Title: Dmel\CG3308 – Deoxyribonuclease TATDN1, Drosophila melanogaster [Q9VDC1]

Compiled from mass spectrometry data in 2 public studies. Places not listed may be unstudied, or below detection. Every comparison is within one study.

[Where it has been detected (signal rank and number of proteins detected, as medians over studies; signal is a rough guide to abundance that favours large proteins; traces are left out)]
- larva	no. 3100 of 5000 (1 study)
- prepupa	no. 4000 of 6900 (1 study)

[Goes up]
- Fl(2)d knockdown vs lacZ control knockdown, in Drosophila S2R+ cells: 1.5-fold (n=4)